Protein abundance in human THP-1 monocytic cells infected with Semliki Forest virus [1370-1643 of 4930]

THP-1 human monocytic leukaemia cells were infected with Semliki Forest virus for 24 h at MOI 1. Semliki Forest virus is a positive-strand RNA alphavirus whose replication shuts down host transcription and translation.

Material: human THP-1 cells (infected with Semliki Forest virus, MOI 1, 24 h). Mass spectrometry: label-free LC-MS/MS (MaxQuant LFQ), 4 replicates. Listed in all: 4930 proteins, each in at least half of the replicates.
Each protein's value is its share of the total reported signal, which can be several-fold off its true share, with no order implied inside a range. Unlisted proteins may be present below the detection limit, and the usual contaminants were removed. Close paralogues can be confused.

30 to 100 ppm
- ABCD3 – ATP-binding cassette sub-family D member 3
- ABHD10 – Palmitoyl-protein thioesterase ABHD10, mitochondrial
- ACAA1 – 3-ketoacyl-CoA thiolase, peroxisomal
- ACADS – Short-chain specific acyl-CoA dehydrogenase, mitochondrial
- ACBD3 – Golgi resident protein GCP60
- ACOX1 – Peroxisomal acyl-coenzyme A oxidase 1
- ACP1 – Low molecular weight phosphotyrosine protein phosphatase
- ADNP – Activity-dependent neuroprotector homeobox protein
- ADPGK – ADP-dependent glucokinase
- ADRM1 – Proteasomal ubiquitin receptor ADRM1
- AHCYL1 – S-adenosylhomocysteine hydrolase-like protein 1
- AIP – AH receptor-interacting protein
- AK3 – GTP:AMP phosphotransferase AK3, mitochondrial
- ANKFY1 – Rabankyrin-5
- ANKHD1 – Ankyrin repeat and KH domain-containing protein 1
- AP1M1 – AP-1 complex subunit mu-1
- AP3M1 – AP-3 complex subunit mu-1
- APBB1IP – Amyloid beta A4 precursor protein-binding family B member 1-interacting protein
- APMAP – Adipocyte plasma membrane-associated protein
- ARHGAP4 – Rho GTPase-activating protein 4
- ARRB1 – Beta-arrestin-1
- ATAD1 – Outer mitochondrial transmembrane helix translocase
- ATP2B4 – Plasma membrane calcium-transporting ATPase 4
- ATP5MF – ATP synthase F(0) complex subunit f, mitochondrial
- ATP6V0D1 – V-type proton ATPase subunit d 1
- BAG6 – Large proline-rich protein BAG6
- BCAP31 – B-cell receptor-associated protein 31
- BCAS2 – Pre-mRNA-splicing factor SPF27
- BOLA2 – BolA-like protein 2
- BOP1 – Ribosome biogenesis protein BOP1
- BRCC3 – Lys-63-specific deubiquitinase BRCC36
- BRD4 – Bromodomain-containing protein 4
- BTAF1 – TATA-binding protein-associated factor 172
- CARHSP1 – Calcium-regulated heat-stable protein 1
- CBFB – Core-binding factor subunit beta
- CBR1 – Carbonyl reductase [NADPH] 1
- CDC20 – Cell division cycle protein 20 homolog
- CDK11B – Cyclin-dependent kinase 11B
- CHERP – Calcium homeostasis endoplasmic reticulum protein
- CHID1 – Chitinase domain-containing protein 1
- CHMP4B – Charged multivesicular body protein 4b
- CIAPIN1 – Anamorsin
- CISD1 – CDGSH iron-sulfur domain-containing protein 1
- CLPTM1L – Lipid scramblase CLPTM1L
- COG4 – Conserved oligomeric Golgi complex subunit 4
- COMP – Cartilage oligomeric matrix protein
- COPS3 – COP9 signalosome complex subunit 3
- COPS6 – COP9 signalosome complex subunit 6
- CPPED1 – Serine/threonine-protein phosphatase CPPED1
- CPSF1 – Cleavage and polyadenylation specificity factor subunit 1
- CPSF3 – Cleavage and polyadenylation specificity factor subunit 3
- CPSF7 – Cleavage and polyadenylation specificity factor subunit 7
- CPT1A – Carnitine O-palmitoyltransferase 1, liver isoform
- CRABP1 – Cellular retinoic acid-binding protein 1
- CSTF1 – Cleavage stimulation factor subunit 1
- CSTF3 – Cleavage stimulation factor subunit 3
- CUL2 – Cullin-2
- CYB5B – Cytochrome b5 type B
- DARS2 – Aspartate--tRNA ligase, mitochondrial
- DDAH2 – Putative hydrolase DDAH2
- DDX20 – Probable ATP-dependent RNA helicase DDX20
- DDX24 – ATP-dependent RNA helicase DDX24
- DDX27 – Probable ATP-dependent RNA helicase DDX27
- DEF6 – Differentially expressed in FDCP 6 homolog
- DHX30 – ATP-dependent RNA helicase DHX30
- DNAJB11 – DnaJ homolog subfamily B member 11
- DNAJC9 – DnaJ homolog subfamily C member 9
- DNPEP – Aspartyl aminopeptidase
- DNTTIP2 – Deoxynucleotidyltransferase terminal-interacting protein 2
- DRG2 – Developmentally-regulated GTP-binding protein 2
- DYNC1I2 – Cytoplasmic dynein 1 intermediate chain 2
- EDF1 – Endothelial differentiation-related factor 1
- EEF1E1 – Eukaryotic translation elongation factor 1 epsilon-1
- EIF2AK2 – Interferon-induced, double-stranded RNA-activated protein kinase
- EIF2B3 – Translation initiation factor eIF2B subunit gamma
- EIF2B4 – Translation initiation factor eIF2B subunit delta
- EIF2B5 – Translation initiation factor eIF2B subunit epsilon
- EIF4A2 – Eukaryotic initiation factor 4A-II
- ELF1 – ETS-related transcription factor Elf-1
- ENSA – Alpha-endosulfine
- ERO1A – ERO1-like protein alpha
- FAF1 – FAS-associated factor 1
- FAF2 – FAS-associated factor 2
- FAM111A – Serine protease FAM111A
- FKBP1A – Peptidyl-prolyl cis-trans isomerase FKBP1A
- FKBP8 – Peptidyl-prolyl cis-trans isomerase FKBP8
- GAA – Lysosomal alpha-glucosidase
- GATAD2A – Transcriptional repressor p66-alpha
- GCLM – Glutamate--cysteine ligase regulatory subunit
- GFUS – GDP-L-fucose synthase
- GIT2 – ARF GTPase-activating protein GIT2
- GLG1 – Golgi apparatus protein 1
- GNL3 – Guanine nucleotide-binding protein-like 3
- GSS – Glutathione synthetase
- HBS1L – HBS1-like protein
- HDHD5 – Haloacid dehalogenase-like hydrolase domain-containing 5
- HK2 – Hexokinase-2
- HMGN1 – Non-histone chromosomal protein HMG-14
- HSDL2 – Hydroxysteroid dehydrogenase-like protein 2
- HTATSF1 – 17S U2 SnRNP complex component HTATSF1
- IDH3G – Isocitrate dehydrogenase [NAD] subunit gamma, mitochondrial
- IFI16 – Gamma-interferon-inducible protein 16
- ILK – Scaffold protein ILK
- ILKAP – Integrin-linked kinase-associated serine/threonine phosphatase 2C
- ILVBL – 2-hydroxyacyl-CoA lyase 2
- IMPA1 – Inositol monophosphatase 1
- IPO9 – Importin-9
- IRF5 – Interferon regulatory factor 5
- KIF4A – Chromosome-associated kinesin KIF4A
- KRR1 – KRR1 small subunit processome component homolog
- LAT2 – Linker for activation of T-cells family member 2
- LIG1 – DNA ligase 1
- LPCAT1 – Lysophosphatidylcholine acyltransferase 1
- LRPAP1 – Alpha-2-macroglobulin receptor-associated protein
- LRRC8C – Volume-regulated anion channel subunit LRRC8C
- LSM4 – U6 snRNA-associated Sm-like protein LSm4
- LSM6 – U6 snRNA-associated Sm-like protein LSm6
- LYAR – Cell growth-regulating nucleolar protein
- LYPLA2 – Acyl-protein thioesterase 2
- MAPK14 – Mitogen-activated protein kinase 14
- MCCC1 – Methylcrotonoyl-CoA carboxylase subunit alpha, mitochondrial
- MESD – LRP chaperone MESD
- METAP2 – Methionine aminopeptidase 2
- MICOS10 – MICOS complex subunit MIC10
- MOGS – Mannosyl-oligosaccharide glucosidase
- MOV10 – Helicase MOV-10
- MRPL1 – Large ribosomal subunit protein uL1m
- MRPL11 – Large ribosomal subunit protein uL11m
- MRPL15 – Large ribosomal subunit protein uL15m
- MRPL43 – Large ribosomal subunit protein mL43
- MRPS30 – Large ribosomal subunit protein mL65
- MT1E – Metallothionein-1E
- MTHFD2 – Bifunctional methylenetetrahydrofolate dehydrogenase/cyclohydrolase, mitochondrial
- MYCBP – c-Myc-binding protein
- MYO1G – Unconventional myosin-Ig
- NAE1 – NEDD8-activating enzyme E1 regulatory subunit
- NAGA – Alpha-N-acetylgalactosaminidase
- NCAPG – Condensin complex subunit 3
- NCAPH – Condensin complex subunit 2
- NCF2 – Neutrophil cytosol factor 2
- NDUFA10 – NADH dehydrogenase [ubiquinone] 1 alpha subcomplex subunit 10, mitochondrial
- NDUFA12 – NADH dehydrogenase [ubiquinone] 1 alpha subcomplex subunit 12
- NDUFA5 – NADH dehydrogenase [ubiquinone] 1 alpha subcomplex subunit 5
- NDUFA6 – NADH dehydrogenase [ubiquinone] 1 alpha subcomplex subunit 6
- NDUFA8 – NADH dehydrogenase [ubiquinone] 1 alpha subcomplex subunit 8
- NDUFA9 – NADH dehydrogenase [ubiquinone] 1 alpha subcomplex subunit 9, mitochondrial
- NDUFB9 – NADH dehydrogenase [ubiquinone] 1 beta subcomplex subunit 9
- NDUFV3 – NADH dehydrogenase [ubiquinone] flavoprotein 3, mitochondrial
- NIPBL – Nipped-B-like protein
- NIPSNAP2 – Protein NipSnap homolog 2
- NLN – Neurolysin, mitochondrial
- NME3 – Nucleoside diphosphate kinase 3
- NUCKS1 – Nuclear ubiquitous casein and cyclin-dependent kinase substrate 1
- NUDCD1 – NudC domain-containing protein 1
- NUDT5 – ADP-sugar pyrophosphatase
- NUP85 – Nuclear pore complex protein Nup85
- NUP88 – Nuclear pore complex protein Nup88
- OAS3 – 2'-5'-oligoadenylate synthase 3
- OSBP – Oxysterol-binding protein 1
- OTULINL – Inactive ubiquitin thioesterase OTULINL
- PAFAH1B3 – Platelet-activating factor acetylhydrolase IB subunit alpha1
- PAIP1 – Polyadenylate-binding protein-interacting protein 1
- PAPOLA – Poly(A) polymerase alpha
- PDLIM5 – PDZ and LIM domain protein 5
- PDXK – Pyridoxal kinase
- PELP1 – Proline-, glutamic acid- and leucine-rich protein 1
- PFDN2 – Prefoldin subunit 2
- PFDN6 – Prefoldin subunit 6
- PGRMC1 – Membrane-associated progesterone receptor component 1
- PHF5A – PHD finger-like domain-containing protein 5A
- PHF6 – PHD finger protein 6
- PIN1 – Peptidyl-prolyl cis-trans isomerase NIMA-interacting 1
- PITRM1 – Presequence protease, mitochondrial
- PLXNB2 – Plexin-B2
- POGZ – Pogo transposable element with ZNF domain
- POLDIP2 – Polymerase delta-interacting protein 2
- PPID – Peptidyl-prolyl cis-trans isomerase D
- PPP2R1B – Serine/threonine-protein phosphatase 2A 65 kDa regulatory subunit A beta isoform
- PPP3CA – Protein phosphatase 3 catalytic subunit alpha
- PPP6R1 – Serine/threonine-protein phosphatase 6 regulatory subunit 1
- PPP6R3 – Serine/threonine-protein phosphatase 6 regulatory subunit 3
- PREB – Guanine nucleotide-exchange factor SEC12
- PSMD10 – 26S proteasome non-ATPase regulatory subunit 10
- PSMG2 – Proteasome assembly chaperone 2
- PTPN11 – Tyrosine-protein phosphatase non-receptor type 11
- PURA – Transcriptional activator protein Pur-alpha
- PUS1 – Pseudouridylate synthase 1 homolog
- PXK – PX domain-containing protein kinase-like protein
- PYCR1 – Pyrroline-5-carboxylate reductase 1, mitochondrial
- QPRT – Nicotinate-nucleotide pyrophosphorylase [carboxylating]
- RAB21 – Ras-related protein Rab-21
- RAB3GAP1 – Rab3 GTPase-activating protein catalytic subunit
- RABL6 – Rab-like protein 6
- RAD21 – Double-strand-break repair protein rad21 homolog
- RAE1 – mRNA export factor RAE1
- RASGRP2 – RAS guanyl-releasing protein 2
- RAVER1 – Ribonucleoprotein PTB-binding 1
- RBM12 – RNA-binding protein 12
- RBM27 – RNA-binding protein 27
- RCOR1 – REST corepressor 1
- RELA – Transcription factor p65
- RFC5 – Replication factor C subunit 5
- RING1 – E3 ubiquitin-protein ligase RING1
- RNASEH2B – Ribonuclease H2 subunit B
- RNPS1 – RNA-binding protein with serine-rich domain 1
- ROCK2 – Rho-associated protein kinase 2
- RPA3 – Replication protein A 14 kDa subunit
- RPL7L1 – Ribosomal protein uL30-like
- SART1 – U4/U6.U5 tri-snRNP-associated protein 1
- SCAF11 – Protein SCAF11
- SCAMP3 – Secretory carrier-associated membrane protein 3
- SDCBP – Syntenin-1
- SDF2L1 – Stromal cell-derived factor 2-like protein 1
- SEC23IP – SEC23-interacting protein
- SEC24D – Protein transport protein Sec24D
- SEC61A1 – Protein transport protein Sec61 subunit alpha isoform 1
- SF3B4 – Splicing factor 3B subunit 4
- SF3B5 – Splicing factor 3B subunit 5
- SGTA – Small glutamine-rich tetratricopeptide repeat-containing protein alpha
- SH3BP1 – SH3 domain-binding protein 1
- SH3KBP1 – SH3 domain-containing kinase-binding protein 1
- SLC16A1 – Monocarboxylate transporter 1
- SLC16A3 – Monocarboxylate transporter 4
- SLC1A5 – Neutral amino acid transporter B(0)
- SLC25A13 – Electrogenic aspartate/glutamate antiporter SLC25A13, mitochondrial
- SLC2A1 – Solute carrier family 2, facilitated glucose transporter member 1
- SLC4A2 – Anion exchange protein 2
- SLK – STE20-like serine/threonine-protein kinase
- SNRPG/SNRPGP15 – Small nuclear ribonucleoprotein G
- SNW1 – SNW domain-containing protein 1
- SPAG9 – C-Jun-amino-terminal kinase-interacting protein 4
- SPCS3 – Signal peptidase complex subunit 3
- SSR1 – Translocon-associated protein subunit alpha
- STIM1 – Stromal interaction molecule 1
- STING1 – Stimulator of interferon genes protein
- STUB1 – E3 ubiquitin-protein ligase CHIP
- STXBP3 – Syntaxin-binding protein 3
- SUMF2 – Inactive C-alpha-formylglycine-generating enzyme 2
- TAOK3 – Serine/threonine-protein kinase TAO3
- TBL2 – Transducin beta-like protein 2
- TBL3 – Transducin beta-like protein 3
- TECR – Very-long-chain enoyl-CoA reductase
- TES – Testin
- TIMM50 – Mitochondrial import inner membrane translocase subunit TIM50
- TK1 – Thymidine kinase, cytosolic
- TM9SF2 – Transmembrane 9 superfamily member 2
- TMEM109 – Voltage-gated monoatomic cation channel TMEM109
- TMT1B – Thiol S-methyltransferase TMT1B
- TMX3 – Protein disulfide-isomerase TMX3
- TNFAIP8L2 – Tumor necrosis factor alpha-induced protein 8-like protein 2
- TOMM5 – Mitochondrial import receptor subunit TOM5 homolog
- TRIP12 – E3 ubiquitin-protein ligase TRIP12
- TSN – Translin
- TST – Thiosulfate sulfurtransferase
- TTC1 – Tetratricopeptide repeat protein 1
- TUBGCP2 – Gamma-tubulin complex component 2
- TXNDC17 – Thioredoxin domain-containing protein 17
- UBA7 – Ubiquitin-like modifier-activating enzyme 7
- UBE2K – Ubiquitin-conjugating enzyme E2 K
- UBE2V1 – Ubiquitin-conjugating enzyme E2 variant 1
- UROD – Uroporphyrinogen decarboxylase
- USP10 – Ubiquitin carboxyl-terminal hydrolase 10
- USP39 – Ubiquitin carboxyl-terminal hydrolase 39
- USP4 – Ubiquitin carboxyl-terminal hydrolase 4
- VBP1 – Prefoldin subunit 3
- VTA1 – Vacuolar protein sorting-associated protein VTA1 homolog
- WDR12 – Ribosome biogenesis protein WDR12
- WDR3 – WD repeat-containing protein 3
- WDR36 – WD repeat-containing protein 36
- WDR5 – WD repeat-containing protein 5
- WDR70 – WD repeat-containing protein 70
- WDR77 – Methylosome protein WDR77
- WDR82 – WD repeat-containing protein 82
- YTHDF3 – YTH domain-containing family protein 3